# Arabidopsis thaliana XTH22 (Xyloglucan endotransglucosylase/hydrolase protein 22)

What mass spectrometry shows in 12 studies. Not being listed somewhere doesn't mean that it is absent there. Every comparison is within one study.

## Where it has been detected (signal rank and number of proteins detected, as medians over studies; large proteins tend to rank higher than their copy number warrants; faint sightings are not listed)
• shoot | #930 of 6100 (2 studies, 830 to 1000)
• whole plant | #2900 of 10000 (1 study)
• root | #2700 of 7300 (2 studies, 1600 to 3800)
• cultured cells | #2500 of 5100 (2 studies, 2400 to 2600)

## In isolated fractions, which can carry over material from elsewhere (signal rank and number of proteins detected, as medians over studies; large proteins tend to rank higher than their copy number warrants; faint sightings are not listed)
• leaf apoplast, apoplastic fluid (Arabidopsis thaliana with Albugo candida) | #320 of 2000 (1 study)
• leaf apoplast, apoplastic fluid | #300 of 1400 (2 studies, 130 to 470)
• leaf apoplast, apoplastic fluid (Arabidopsis thaliana with Albugo laibachii) | #440 of 2000 (1 study)

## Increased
• Arabidopsis thaliana suspension cell cultures | phosphate vs phosphate-starved | 2× (n=4)
• Arabidopsis thaliana suspension cell cultures | phosphate vs phosphite | 1.8× (n=4)
• whole seedlings of Arabidopsis thaliana Col-0 grown 3 days in the dark | 8 h white light vs 0 h (etiolated) | 5.8× (n=3)
• 12-day-old Arabidopsis thaliana seedlings | snap33-1 mutant vs wild type | 5.3× (n=3)
• Arabidopsis thaliana Col-0 plants | carbon starvation vs control with carbon | 100× (n=4)
• Arabidopsis thaliana plants | carbon starvation vs control with carbon, in atg7 knockout | 52× (n=4)

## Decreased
• apoplastic cell wall-associated proteins extracted with CaCl2 from rosettes of Arabidopsis thaliana accession N14 | cold acclimation vs non-acclimated | 5.3× (n=4)
• seeds of Arabidopsis thaliana accession Cvi-0 | imbibed (48 h) vs after-ripened seeds, monosomal fraction | quantified only in Cvi AR mono (n=3)
• whole seedlings of Arabidopsis thaliana Col-0 grown 3 days in the dark | 72 h white light vs 0 h (etiolated) | 5.8× (n=3)